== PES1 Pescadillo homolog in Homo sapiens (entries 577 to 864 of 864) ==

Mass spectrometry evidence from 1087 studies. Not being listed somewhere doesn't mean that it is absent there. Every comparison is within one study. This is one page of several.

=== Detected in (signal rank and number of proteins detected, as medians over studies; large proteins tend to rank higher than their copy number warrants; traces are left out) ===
- skin fibroblasts; rank 2500 of 4300 (6 studies, 1400 to 2900)
- NCI-H292 cells; rank 3000 of 6000 (1 study)
- anterior lens capsule; rank 2900 of 5500 (1 study)
- skull; rank 2500 of 4200 (2 studies, 2000 to 3100)
- dental pulp stem cells; rank 2600 of 4400 (1 study)
- transplanted colon organoids; rank 2700 of 4700 (1 study)
- monocyte-derived macrophages; rank 3000 of 5700 (4 studies, 2000 to 3500)
- skin organoid epidermis; rank 3300 of 7100 (1 study)
- kidney tubules; rank 2800 of 5000 (1 study)
- aortic smooth muscle cells; rank 2900 of 5300 (1 study)
- bone marrow mesenchymal stromal cells; rank 2800 of 4800 (2 studies, 2400 to 3100)
- colorectal adenoma; rank 2900 of 5200 (2 studies, 2700 to 3100)
- pancreatic neuroendocrine neoplasm; rank 3400 of 7000 (1 study)
- bronchial epithelial cells (Homo sapiens with Severe acute respiratory syndrome-related coronavirus); rank 3000 of 5400 (1 study)
- articular chondrocytes; rank 3500 of 7200 (1 study)
- intestinal epithelial cell monolayers; rank 3000 of 5500 (1 study)
- dentate gyrus; rank 2900 of 4900 (1 study)
- cardiac fibroblasts; rank 2600 of 3900 (1 study)
- lung tumor; rank 2700 of 4100 (4 studies, 2100 to 3000)
- KGN cells; rank 2900 of 4600 (2 studies, 2400 to 3400)
- kidney tubulointerstitium; rank 3500 of 6800 (1 study)
- nasal mucosa; rank 2700 of 4000 (1 study)
- mammary xenograft tumor (Homo sapiens with Mus musculus); rank 3900 of 8100 (1 study)
- organotypic epidermis; rank 3600 of 6700 (1 study)
- skin-derived mast cells; rank 2800 of 4100 (1 study)
- placenta barrier model; rank 3700 of 7000 (1 study)
- colon; rank 2900 of 4400 (3 studies, 1800 to 3000)
- intermediate monocytes; rank 2800 of 4100 (1 study)
- pancreatic stroma; rank 3200 of 5300 (1 study)
- colon mucosa; rank 3000 of 4600 (2 studies, 2900 to 3200)
- testis; rank 3400 of 5700 (1 study)
- brain; rank 3700 of 6300 (1 study)
- kidney; rank 3300 of 5200 (2 studies, 2400 to 4200)
- LGG275 astrocytoma cells; rank 3400 of 5300 (1 study)
- blastocyst; rank 3600 of 5800 (1 study)
- liver; rank 3500 of 5300 (7 studies, 1500 to 4800)
- prostate cancer organoids; rank 4100 of 7100 (1 study)
- cardiac organoids; rank 4000 of 6600 (1 study)
- brain organoids (Homo sapiens with Oropouche virus); rank 3600 of 5200 (1 study)
- DKFZ-BT66 cells; rank 3800 of 5700 (1 study)
- jejunal mucosa; rank 4000 of 6400 (1 study)
- DKFZ-BT40 cells; rank 3800 of 5600 (1 study)
- colon goblet cells; rank 4200 of 6800 (1 study)
- prefrontal cortex; rank 4800 of 8500 (1 study)
- synovial fibroblasts; rank 4100 of 6000 (1 study)
- jejunal enterocytes; rank 4200 of 6200 (1 study)
- kidney cortex; rank 4200 of 6200 (1 study)

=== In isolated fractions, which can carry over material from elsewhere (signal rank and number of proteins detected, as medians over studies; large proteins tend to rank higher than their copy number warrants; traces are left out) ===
- iPSC-derived motor neurons, synaptosomes; rank 120 of 3300 (1 study)
- H1299 cells, nuclear inclusions; rank 150 of 3300 (1 study)
- RPE1 cells, chromatin; rank 200 of 4600 (1 study)
- foreskin fibroblasts, nucleus; rank 230 of 4500 (1 study)
- HEK293T cells, microsomes; rank 340 of 6400 (1 study)
- HEK293 cells, chromatin; rank 310 of 4500 (1 study)
- NCI-H358 tumoroids, extracellular matrix extract; rank 240 of 2500 (1 study)
- Huh7 cells, nucleus; rank 340 of 4200 (1 study)
- HEK293 cells, Sarkosyl-soluble fraction; rank 310 of 3300 (1 study)
- KBM-7 cells, chromatin; rank 310 of 3200 (1 study)
- HCT116 cells, nucleus; rank 320 of 3500 (3 studies, 130 to 560)
- U2OS cells, chromatin; rank 360 of 3600 (2 studies, 180 to 540)
- fibroblasts, nucleus; rank 490 of 6600 (1 study)
- dermal fibroblasts, extracellular matrix; rank 230 of 1400 (1 study)
- fibroblasts, nucleus (Homo sapiens with Murine respirovirus); rank 530 of 6600 (1 study)
- SU-DHL-5 cells, chromatin; rank 390 of 3400 (1 study)
- HEK293F cells, nucleus; rank 510 of 5100 (1 study)
- ARH-77 cells, cell surface; rank 410 of 2500 (1 study)
- U2OS cells, nucleus; rank 410 of 2300 (2 studies, 370 to 440)
- MDA-MB-231 cells, nucleus; rank 610 of 4600 (1 study)
- iPSC-derived cardiac fibroblast matrix, decellularized extracellular matrix; rank 750 of 5700 (1 study)
- HEK293 cells, nucleoplasm; rank 580 of 3400 (1 study)
- IMR-90 cells, insoluble fraction; rank 870 of 7300 (1 study)
- U2OS cells, microtubule-enriched residue; rank 560 of 2800 (1 study)
- naive pluripotent stem cells, chromatin; rank 780 of 5600 (1 study)
- keratinocytes, integrin adhesion complexes; rank 410 of 1500 (1 study)
- RPMI 8226 cells, cell surface; rank 590 of 2900 (2 studies, 500 to 690)
- BV-173 cells, cell surface; rank 560 of 2500 (1 study)
- metastatic melanoma tissue, extracellular vesicles; rank 880 of 6000 (1 study)
- PNT2 cells, membranes; rank 630 of 3000 (1 study)
- HAP1 cells, nucleus; rank 570 of 2400 (1 study)
- HEK293 cells, polysome fractions 9-10; rank 630 of 2900 (1 study)
- AMO-1 cells, cell surface; rank 600 of 2600 (3 studies, 420 to 960)
- KOPN-8 cells, cell surface; rank 560 of 2100 (1 study)
- SK-BR-3 cells, membranes; rank 610 of 2500 (1 study)
- rhabdomyosarcoma cells, membranes; rank 840 of 4500 (1 study)
- BEL-1 cells, cell surface; rank 620 of 2300 (1 study)
- L363 cells, cell surface; rank 710 of 3000 (1 study)
- HEK293 cells, polysome fractions 11-20; rank 630 of 2300 (1 study)
- RPE1 cells, DNA-protein cross-links; rank 620 of 2200 (1 study)
- RS4;11 cells, cell surface; rank 690 of 2600 (1 study)
- EBV B lymphoblastoid cells, cell surface; rank 710 of 2700 (1 study)
- REH cells, cell surface; rank 660 of 2300 (1 study)
- kidney organoids, extracellular matrix; rank 820 of 3500 (1 study)
- HCT116 cells, membranes; rank 690 of 2400 (1 study)
- SUP-B15 cells, cell surface; rank 690 of 2300 (1 study)
- BEAS-2B cells, nucleus; rank 900 of 3600 (1 study)
- engineered vascular tissue, ECM-enriched extract (guanidine); rank 1400 of 7800 (1 study)
- PC-3 cells, extracellular vesicles; rank 940 of 3600 (1 study)
- NCI-H358 cells in decellularized lung scaffold, extracellular matrix extract (Homo sapiens with Rattus norvegicus); rank 870 of 3000 (1 study)
- BLaER1 cells, chromatin; rank 1200 of 4800 (1 study)
- K562 cells, lysosomes; rank 1000 of 3700 (1 study)
- K562 cells, NP-40-soluble fraction; rank 1400 of 5400 (1 study)
- Huh7 cells, cytoplasm; rank 1500 of 5700 (1 study)
- LAPC-4 cells, extracellular vesicles; rank 1500 of 5600 (1 study)

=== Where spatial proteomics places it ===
- nucleus; U2OS cells, NCI-H1975 cells, NCI-H2009 cells, Flp-In 293 cells, SGBS preadipocytes, THP-1 cells, iNeurons, CFBE41o- cells

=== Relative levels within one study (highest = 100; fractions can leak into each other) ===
- induced pluripotent stem cells 100, embryoid bodies 85, foreskin fibroblasts 48
- HL-60 cells 100, SD-1 cells 96, PLB-985 cells 92, KG-1 cells 92, down to Mono-Mac-6 cells 39
- G-361 cells 100, SK-MEL-3 cells 83, SK-MEL-1 cells 64, A375 cells 63, down to SH-4 cells 40
- SU.86.86 cells 100, KYSE-270 cells 91, TT cells 33, COR-L24 cells 30
- 2102Ep cells 100, embryonic stem cells 45, foreskin fibroblasts 2
- induced pluripotent stem cells 100, iPSC-derived endothelial cells 22, HUVEC 22
- HCT116 cells 100, U2OS cells 80, HEK293T cells 73, RPE1 cells 42
- HepG2 cells 100, HLF cells 86, HLE cells 85, HuH-6 cells 84, down to SNU-182 cells 43
- HepG2 cells 100, HLF cells 86, HLE cells 85, HuH-1 cells 84, down to SNU-182 cells 43
- GIN28 cells 100, astrocytes 80, GIN8 cells 59, GIN31 cells 46
- ES-2 cells 100, JHOC-5 cells 88, NIH:OVCAR-3 cells 86, A2780 cells 79, down to KURAMOCHI cells 32
- fractions of neural stem cells: nucleus 100, whole 30, cytosol 20
- fractions of HEK293T cells: microsomes 100, whole 40, REEP5-positive ER membrane vesicles 27

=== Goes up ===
- ulcerative colitis affected area vs control, in ascending colon biopsies from pediatric patients: 2.9x (n=30)
- EBV infection (2 days) vs uninfected, in primary B cells isolated from human peripheral blood and cultured: 2.4x (n=3)
- EBV infection (4 days) vs uninfected, in primary B cells isolated from human peripheral blood and cultured: 2.2x (n=3)
- EBV infection (7 days) vs uninfected, in primary B cells isolated from human peripheral blood and cultured: 1.9x (n=3)
- EBV infection (14 days) vs uninfected, in primary B cells isolated from human peripheral blood and cultured: 1.6x (n=3)
- EBV infection (28 days) vs uninfected, in primary B cells isolated from human peripheral blood and cultured: 1.6x (n=3)
- triple-negative breast tumor vs matched adjacent non-tumor tissue, in surgically resected breast tissue from patients with triple-negative breast cancer: 1.7x (n=9)
- TNFa-mix vs untreated, in human Caco-2 cells: 1.6x (n=6)
- colon tumour vs non-tumour mucosa, in extracellular vesicles isolated from the interstitium of human colon tissue: 2.5x (n=10)
- primary colorectal cancer tumour vs normal colon tissue, in formalin-fixed paraffin-embedded tissue from colorectal cancer patients: 2x (n=16)
- colorectal cancer tumor vs adjacent normal tissue, in colon tissue from colorectal cancer patients: 2.2x (n=45)
- invasive carcinoma vs FOXJ1-negative epithelium, in laser-microdissected epithelial cells from human fallopian tube lesions and high-grade serous carcinoma: 1.5x (n=6)
- HCMV infection (72 h) vs mock, in wild-type cells, in human HFF-1 foreskin fibroblasts: 1.6x (n=4)
- narciclasine (24 h) vs DMSO, in human HMC3 microglial cells: 1.6x (n=3)
- MERS-CoV infection (24 h) vs mock, in human Huh7 hepatoma cells: 1.4x (n=3)
- iPSC 201B7 vs parental dermal fibroblasts, in human induced pluripotent stem cells 201B7 vs human dermal fibroblasts HDF1388 in culture: 2.1x (n=3)
- passage 0 vs day 17 of differentiation, in human induced pluripotent stem cells differentiated into keratinocytes in culture: 1.6x (n=5)
- hepatocellular carcinoma tumor vs adjacent non-tumor tissue, in liver tissue from patients with hepatocellular carcinoma: 3x (n=124)
- lymphocyte-rich hepatocellular carcinoma vs adjacent normal tissue, in formalin-fixed paraffin-embedded liver tissue from patients with hepatocellular carcinoma: 1.6x (n=13)
- hepatocellular carcinoma tumor vs adjacent non-tumorous liver, in immune cell-depleted cell pellets (tumor, hepatocyte and stromal cells) from liver tissue of patients with hepatocellular carcinoma: 2.2x (n=29)
- LNCaP prostate cancer cells vs benign RWPE-1 cells, both in MEM, in human LNCaP prostate cancer cells vs human RWPE-1 benign prostate epithelial cells: 1.8x (n=3)
- lung tumor vs normal tumor-adjacent tissue, in lung tissue of non-small cell lung cancer patients: 1.7x (n=25)
- stimulation (anti-CD3/CD28, IL-12, IL-18, 18 h) vs IL-2 only, in IL-2 expanded human MAIT cells isolated from blood and cultured: 1.6x (n=4)
- IGF1 supplementation vs none, day 9 of differentiation, in primary human myotubes differentiated in culture from skeletal muscle myoblasts in serum-free medium: 1.6x (n=4)
- day 10 vs day 1 of differentiation, with IGF1, in primary human myotubes differentiated in culture from skeletal muscle myoblasts in serum-free medium: 1.7x (n=4)
- fragile X syndrome vs control, in neurons differentiated from human pluripotent stem cells: 1.7x (n=4)
- signet ring carcinoma cells vs non-cancerous epithelial cells, in laser-microdissected cells from formalin-fixed prostate tissue of a patient with signet ring cell carcinoma: 1.7x (n=3)
- 12 h after enzymatic dissociation vs undissociated monolayer, in human induced pluripotent stem cell-derived retinal pigment epithelium monolayers: 1.6x (n=3)
- 48 h after enzymatic dissociation vs undissociated monolayer, in human induced pluripotent stem cell-derived retinal pigment epithelium monolayers: 1.5x (n=3)
- 7 days after wounding vs 1 day after wounding, in full-thickness skin biopsies from leg wounds of healthy older adults: 1.3x (n=14)
- chronic vs acute stimulation at day 6, in in vitro stimulated primary human T cells: 2x (n=3)
- chronic vs acute stimulation at day 8, in in vitro stimulated primary human T cells: 3.2x (n=3)
- TNF plus Smac mimetic plus IDN-6556 (7 h) vs untreated, in culture supernatant of human U937 cells: 2.8x (n=4)

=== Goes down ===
- 22Rv1 prostate cancer cells vs benign RWPE-1 cells, both in MEM, in human 22Rv1 prostate cancer cells vs human RWPE-1 benign prostate epithelial cells: 1.9x (n=3)
- osteogenic induction for 14 days vs growth medium (day 0), mock control cells, in human ASC/TERT1 adipose-derived mesenchymal stem cells carrying an empty vector: 1.7x (n=3)
- osteogenic induction for 14 days vs growth medium (day 0), control shRNA cells, in human ASC/TERT1 adipose-derived mesenchymal stem cells carrying a control shRNA vector: 1.5x (n=3)
- 24 h after induction vs uninduced, both DMSO vehicle, in chromatin fraction of human BLaER1 cells: 1.6x (n=3)
- hESC-macrophage engraftment vs no macrophages, day 3, in engineered cardiac microtissues from human embryonic stem cell-derived cardiomyocytes and fibroblasts: 1.6x (n=7)
- TWS119 (7 µmol/L) vs DMSO, in chronically stimulated human primary CD8+ T cells expanded in culture: 2.3x (n=3)
- day 25 vs day 0 of differentiation, in human cerebral organoids derived from stem cells: 1.4x (n=4)
- day 43 vs day 0 of differentiation, in human cerebral organoids derived from stem cells: 2x (n=4)
- day 70 vs day 0 of differentiation, in human cerebral organoids derived from stem cells: 2.4x (n=4)
- day 120 vs day 0 of differentiation, in human cerebral organoids derived from stem cells: 2.4x (n=4)
- cortical organoids (IDMA medium) vs undifferentiated iPSCs, in 10-week cortical organoids differentiated from human induced pluripotent stem cells vs human induced pluripotent stem cells (UCLiOO017-A-1 line): 4x (n=3)
- cortical organoids (BrainPhys medium) vs undifferentiated iPSCs, in 10-week cortical organoids differentiated from human induced pluripotent stem cells vs human induced pluripotent stem cells (UCLiOO017-A-1 line): 6.3x (n=3)
- 14 days of differentiation (PBS) vs undifferentiated, in human neural stem cells differentiated in culture for 14 days vs human neural stem cells in culture: 2.2x (n=3)
- 90 days of differentiation vs undifferentiated stem cells, in human neocortex-derived neuroepithelial stem cell cultures: 3x (n=3)
- 120 days of differentiation vs undifferentiated stem cells, in human neocortex-derived neuroepithelial stem cell cultures: 1.5x (n=2)
- embryoid body differentiation vs undifferentiated stem cells, in embryoid bodies differentiated from human H9 embryonic stem cells vs human H9 embryonic stem cells: 1.4x (n=3)
- embryoid body differentiation vs undifferentiated stem cells, in embryoid bodies differentiated from human HS980 embryonic stem cells vs human HS980 embryonic stem cells: 1.5x (n=3)
- YRDC knockdown vs control knockdown, both in high threonine medium, in human GSC456 glioblastoma stem cells: 1.4x (n=4)
- gefitinib-resistant HCC827/GR vs parental HCC827, in human HCC827 lung adenocarcinoma cells: 1.8x (n=3)
- CSC-enriched spheroids in serum-free 3D culture vs adherent parental cells in serum-containing medium, in human HCT116 colorectal cancer cells: 2x (n=3)
- Httex1 72Q-GFP vs GFP alone, in urea-soluble insoluble fraction of human HEK293 cells transfected with huntingtin exon 1 constructs: 1.9x (n=3)
- ATP5F1B knockout vs wild type, in human HEK293 cells: 1.5x (n=3)
- chronic heat stress 39 °C for 4 days vs 37 °C, wild type, in human HEK293T cells: 1.6x (n=3)
- chronic heat stress 39 °C for 4 days vs 37 °C, Hsp90α knockout, in human HEK293T cells: 2x (n=3)
- chronic heat stress 39 °C for 4 days vs 37 °C, Hsp90β knockout, in human HEK293T cells: 1.9x (n=3)
- cysteine-free medium vs complete medium (24 h), in human HEK293T cells: 1.9x (n=4)
- 14 days on 2D polystyrene vs day 0, in CD34-positive hematopoietic stem cells from mobilized peripheral blood of healthy donors, expanded in vitro: 1.5x (n=4)
- 14 days on 3D PDMS scaffolds vs day 0, in CD34-positive hematopoietic stem cells from mobilized peripheral blood of healthy donors, expanded in vitro: 1.7x (n=4)
- day 11 vs day 7 of culture, in human hematopoietic stem cells cultured ex vivo: 2.1x (n=4)
- day 12 of hepatogenic differentiation vs day 0 undifferentiated, in human induced pluripotent stem cells undergoing hepatogenic differentiation: 4.8x (n=4)
- day 12 of HC3X differentiation vs day 0 undifferentiated, in human induced pluripotent stem cells undergoing hepatogenic differentiation: 6.8x (n=4)
- day 20 of HC3X differentiation vs day 0 undifferentiated, in human induced pluripotent stem cells undergoing hepatogenic differentiation: 8.7x (n=4)
- MVA infection (12 h) vs mock-infected, in human HFFF-TERT telomerase-immortalised foreskin fibroblasts: 1.4x (n=2)
- MVA infection (18 h) vs mock-infected, in human HFFF-TERT telomerase-immortalised foreskin fibroblasts: 1.5x (n=2)
- sodium butyrate (0.5 mM, 5 days) vs undifferentiated, in human HL-60 clone 15 cells: 1.6x (n=4)
- sodium butyrate plus IL-5 (5 days) vs undifferentiated, in human HL-60 clone 15 cells: 1.7x (n=4)
- miR-940 overexpression vs control pre-miR transfection, in human HT-1080 fibrosarcoma cells: 1.6x (n=4)
- ionizing radiation-induced senescence vs proliferating cells, in human hTERT RPE-1 retinal pigment epithelial cells: 2.3x (n=4)
- day 7 vs day 0 of differentiation, in human imBMEP-A immortalized bone marrow erythroid progenitor cells: 5.7x (n=8)
- induced hepatocytes vs iPSCs, both control, in induced hepatocytes differentiated from human iPSCs in culture vs human induced pluripotent stem cells: 3.2x (n=5)
- Ngn2-induced neurons (18 days) vs hiPSCs, in human hiPSC-derived Ngn2-induced neurons vs human hiPSCs: 3.6x (n=2)
- differentiation time point 10 vs time point 1, in human iPSC-derived NGN2-induced glutamatergic neurons: 2.8x (n=2)
- day 1 vs day 0 of neuronal differentiation, in H9 human embryonic stem cells differentiating into induced neurons by NGN2 induction: 1.6x (n=2)
- day 2 vs day 0 of neuronal differentiation, in H9 human embryonic stem cells differentiating into induced neurons by NGN2 induction: 2.4x (n=2)
- day 4 vs day 0 of neuronal differentiation, in H9 human embryonic stem cells differentiating into induced neurons by NGN2 induction: 2.4x (n=2)
- day 6 vs day 0 of neuronal differentiation, in H9 human embryonic stem cells differentiating into induced neurons by NGN2 induction: 2.7x (n=2); this study has 3 more such comparisons
- 9 days of differentiation vs undifferentiated iPSCs, in human iPSC-derived NGN2-induced glial-free excitatory neurons (igNeurons) differentiated from iPSCs: 6.2x (n=3)
- day 40 neurons vs undifferentiated iPSCs, in human iPSC-derived NGN2-induced glial-free excitatory neurons (igNeurons) differentiated from iPSCs: 9.5x (n=3)
- day 7 of neuronal induction vs undifferentiated iPSCs, in human iPSC-derived cells carrying doxycycline-inducible NGN2, cultured feeder-free: 2.9x (n=3)
- day 14 of neuronal induction vs undifferentiated iPSCs, in human iPSC-derived cells carrying doxycycline-inducible NGN2, cultured feeder-free: 2.8x (n=3)
- day 60 vs day 5 of maturation, wild type, in human iPSC-derived cardiomyocytes: 2.1x (n=3)
- iPSC-derived endothelial cells (day 21) vs undifferentiated iPSCs, in human iPSC-derived endothelial cells vs human induced pluripotent stem cells: 3.5x (n=3)
- day 17 of differentiation vs day 0, in human induced pluripotent stem cells differentiated into keratinocytes in culture: 3.6x (n=5)
- day 3 of neuronal differentiation vs undifferentiated iPSCs, in human KOLF2.1J iPSCs differentiated into neurons in culture: 1.7x (n=5)
- day 7 of neuronal differentiation vs undifferentiated iPSCs, in human KOLF2.1J iPSCs differentiated into neurons in culture: 2.6x (n=5)
- day 10 of neuronal differentiation vs undifferentiated iPSCs, in human KOLF2.1J iPSCs differentiated into neurons in culture: 4.3x (n=5)
- day 14 of neuronal differentiation vs undifferentiated iPSCs, in human KOLF2.1J iPSCs differentiated into neurons in culture: 5.5x (n=5); this study has 2 more such comparisons
- day 3 vs day 0 of doxycycline-induced NGN3 differentiation, in human NGN3-inducible iPSC-derived neurons (NGN3m line) differentiated in culture: 1.6x (n=3)
- day 5 vs day 0 of doxycycline-induced NGN3 differentiation, in human NGN3-inducible iPSC-derived neurons (NGN3m line) differentiated in culture: 1.6x (n=3)
- day 13 of differentiation vs day 0 iPSCs, in human Ff-I01 iPSCs differentiated into hepatocyte-like cells in 2D culture: 1.3x (n=3)
- day 17 of differentiation vs day 0 iPSCs, in human Ff-I01 iPSCs differentiated into hepatocyte-like cells in 2D culture: 1.6x (n=2)
- day 21 of differentiation vs day 0 iPSCs, in human Ff-I01 iPSCs differentiated into hepatocyte-like cells in 2D culture: 1.9x (n=3)
- apical-out suspension culture vs Matrigel culture, both in differentiation medium for 6 days, in human jejunal enteroids derived from adult stem cells: 2.3x (n=4)
- heat shock (0 h recovery) vs mock shock, in NP-40-soluble proteins of human K562 cells: 1.7x (n=3)
- heat shock (1 h recovery) vs mock shock, in NP-40-soluble proteins of human K562 cells: 1.6x (n=3)
- heat shock (2 h recovery) vs mock shock, in NP-40-soluble proteins of human K562 cells: 1.7x (n=3)
- heat shock (3 h recovery) vs mock shock, in NP-40-soluble proteins of human K562 cells: 1.5x (n=3)
- ATP6V1E1 knockdown vs non-targeting control, in lysosomes isolated by Lyso-IP from human K562 CRISPRi cells (total lysosomal extract): 2.1x (n=3)
- 10 nM R1881 vs ethanol vehicle, in human LNCaP cells grown in charcoal-stripped serum medium: 1.7x (n=3)
- day 15 of differentiation vs day 0, wild type, in human LUHMES cells differentiated towards neurons in culture: 5.5x (n=3)
- TGF-β1 (10 days) vs untreated, in human MCF10A cells: 1.5x (n=2)
- co-culture with neural progenitor cells vs spheroids alone, in human MCF-7 breast cancer cells FACS-sorted from 3D spheroids: 1.4x (n=4)
- STARD7 shRNA knockdown vs control shRNA, in human MCF7 breast cancer cells: 1.6x (n=3)
- palbociclib (7 days) vs DMSO, in serum-containing medium, in human MDA-MB-231 breast cancer cells: 2.4x (n=2)
- palbociclib (7 days) vs DMSO, serum-free medium for the last 24 h, in human MDA-MB-231 breast cancer cells: 1.8x (n=3)
- MDA-MB-231 triple-negative breast cancer cells vs non-tumorigenic MCF-10A cells, in human MDA-MB-231 breast cancer cells vs human MCF-10A breast epithelial cells: 1.5x (n=9)
- radioresistant vs parental (radiosensitive), in human MDA-MB-231 triple-negative breast cancer cells: 2.3x (n=3)
- day 21 neural stem cells vs day 0 iPSCs, in 3D neural stem cell spheroids derived from human SBAD2 iPSCs by neural induction vs human SBAD2 induced pluripotent stem cells: 3.2x (n=5)
- wheldone (1 µM, 24 h) vs DMSO, in human OV231 ovarian cancer cells: 1.5x (n=3)
- MEK inhibitor (72 h) vs DMSO, in human high-grade serous ovarian cancer cells: 1.5x (n=3)
- 5 uM brequinar (24 h) vs DMSO, in human PaTu-8902 pancreatic cancer cells: 1.5x (n=3)
- 500 nM brequinar (7 days) vs DMSO, in human PaTu-8902 pancreatic cancer cells: 1.7x (n=3)
- 5 uM brequinar (7 days) vs DMSO, in human PaTu-8902 pancreatic cancer cells: 2.1x (n=3)
- 5 uM brequinar (24 h) vs DMSO, in human PaTu-8988T pancreatic cancer cells: 1.6x (n=3)
- PC3 prostate cancer cells vs benign RWPE-1 cells, both in MEM, in human PC3 prostate cancer cells vs human RWPE-1 benign prostate epithelial cells: 1.7x (n=3)
- day 3 vs day 0 of neuronal induction, 2D culture, in human ReNcell neural stem cells differentiated into neurons: 1.9x (n=2)
- day 8 vs day 0 of neuronal induction, 2D culture, in human ReNcell neural stem cells differentiated into neurons: 2.3x (n=2)
- day 18 vs day 0 of neuronal induction, 2D culture, in human ReNcell neural stem cells differentiated into neurons: 2x (n=2)
- day 3 vs day 0 of neuronal induction, 3D culture, in human ReNcell neural stem cells differentiated into neurons: 1.7x (n=2)
- 6 h recovery vs no recovery after 1.75 mM formaldehyde, wild type, in DNA-cross-linked proteins purified (PxP) from human RPE1 cells: 2.2x (n=3)
- retinoic acid (7 days) vs vehicle, in human SH-SY5Y neuroblastoma cells: 1.6x (n=3)
- retinoic acid in 10% FBS for 6 days vs undifferentiated, in human SH-SY5Y neuroblastoma cells: 1.6x (n=3)
- retinoic acid then retinoic acid plus TPA in 10% FBS for 6 days vs undifferentiated, in human SH-SY5Y neuroblastoma cells: 1.8x (n=3)
- retinoic acid in 3% FBS for 6 days vs undifferentiated, in human SH-SY5Y neuroblastoma cells: 1.7x (n=3)
- retinoic acid then retinoic acid plus TPA in 3% FBS for 6 days vs undifferentiated, in human SH-SY5Y neuroblastoma cells: 1.9x (n=3)
- PIK3R2 siRNA vs nonspecific siRNA, in human SKOV3 ovarian cancer cells: 1.5x (n=3)
- oxaliplatin vs untreated, both with OGT knockdown, in human SW620 colorectal cancer cells: 7.2x (n=3)
- PMA-differentiated M0 macrophages vs undifferentiated THP-1 monocytes, in PMA-differentiated human THP-1 macrophages vs human THP-1 cells: 1.7x (n=3)
- 2% DMSO vs N2B27 medium without DMSO, in human naive pluripotent stem cells differentiated in 2D culture toward trophectoderm: 1.5x
- DON vs untreated, in human U1 promonocytic cells latently infected with HIV-1: 1.3x (n=3)
- DON plus prostratin vs untreated, in human U1 promonocytic cells latently infected with HIV-1: 1.3x (n=3)
- DON vs untreated, in human U937 promonocytic cells: 1.5x (n=3)
- DON plus prostratin vs untreated, in human U937 promonocytic cells: 1.5x (n=3)
- aging vs control, in human WI-38 fibroblast cells: 2x

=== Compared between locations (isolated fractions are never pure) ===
- embryonal carcinoma cells vs foreskin fibroblasts, in Homo sapiens: 46x higher (n=3)
- late vs early endosomes, infected without amphotericin B, in Homo sapiens A549 cells: 1.7x lower (n=3)
- cancer-associated fibroblasts vs cancer cell lines, in Homo sapiens: 1.8x lower (n=3)
- nucleus vs cytosol, resting cells, in Homo sapiens CD4+ T cells: 3.4x higher (n=3)
- isolated cerebral vessels vs bulk cortical tissue, in cortical brain tissue of healthy adult humans: 4x higher (n=4)
- nucleus vs cytoplasm in mock-infected cells, in Homo sapiens cultured cells: 35x higher (n=4)
- embryonic stem cells vs foreskin fibroblasts, in Homo sapiens: 17x higher (n=3)
- fibroblasts vs embryonic stem cells, in Homo sapiens: 1.8x lower (n=3)
- fibroblasts vs iPSCs, in Homo sapiens: 1.9x lower (n=3)
- foreskin fibroblasts vs H9 embryonic stem cells, in Homo sapiens: 1.5x lower (n=3)
- foreskin fibroblasts vs HS980 embryonic stem cells, in Homo sapiens: 1.7x lower (n=3)
- nuclear vs cytoplasmic fraction, mock-infected, in Homo sapiens foreskin fibroblasts: 48x higher (n=3)
- nuclear fraction vs cytoplasmic fraction, in Homo sapiens HEK293F cells: 8x higher (n=4)
- microsomes vs cell lysate, in human HEK293T cells expressing cleavable epitope-tagged REEP5: 2.1x higher (n=3)
- HepG2 cells vs PH5CH hepatocytes, in Homo sapiens: 1.7x higher (n=3)
- HLE cells vs PH5CH hepatocytes, in Homo sapiens: 1.5x higher (n=3)
- Huh-7 Lunet hepatoma cells vs HEK293 cells, in Homo sapiens: 1.8x lower (n=4)
- HUVECs vs iPSCs, in Homo sapiens: 3.5x lower (n=3)
- 100,000 g pellet vs 10,000 g pellet, in extracellular vesicles from conditioned medium of human Jurkat cells: 2.1x lower (n=3)
- KURAMOCHI vs OVSAHO cells, in Homo sapiens: 2x lower (n=6)
- KURAMOCHI vs NIHOVCAR3 cells, in Homo sapiens: 2.5x lower (n=6)
- KURAMOCHI vs CAOV3 cells, in Homo sapiens: 1.8x lower (n=6)
- nucleus vs whole cell input, in human neural stem cells: 3.2x higher (n=4)
- nucleus vs cytosol, in human neural stem cells: 4.8x higher (n=4)
- hSYN1::dTomato+ neurons vs SOX2::EGFP+ progenitors at day 40, in Homo sapiens: 1.6x lower (n=3)
- small extracellular vesicles vs cell lysate, in human SW480 colorectal cancer cells: quantified only in SW480 lysate (n=3)
- small membrane-bound remnants vs cell lysate, in human SW480 colorectal cancer cells: quantified only in SW480 lysate (n=3)
- small membrane-bound remnants vs cell lysate, in human SW620 colorectal cancer cells: quantified only in SW620 lysate (n=3)
- fibroblast-like synoviocytes vs mesenchymal stromal cells, in Homo sapiens: 2.2x lower (n=5)

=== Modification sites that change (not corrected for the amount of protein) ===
- K26 acetylation (O00541): HDAC3 knockout with catalytically inactive HDAC3 vs wild type, in human HAP1 cells: 1.3x higher (n=3)
- K68 acetylation (O00541): HDAC3 knockout with catalytically inactive HDAC3 vs wild type, in human HAP1 cells: 1.5x higher (n=3)
- S578 phosphorylation (O00541): vvDD-IL2 vaccinia virus infection vs mock, in human PANC-1 pancreatic carcinoma cells: 1.7x lower (n=4)
- S578 phosphorylation (O00541): 4 days vs 0 min of differentiation, in human pluripotent stem cells differentiating into cerebral organoids: 1.5x lower (n=4)
- S578 phosphorylation (O00541): 8 days vs 0 min of differentiation, in human pluripotent stem cells differentiating into cerebral organoids: 2x lower (n=4)
- S578 phosphorylation (O00541): MRTX1257 (24 h) vs DMSO, in human SW837 colorectal cancer cells: 1.6x lower (n=4)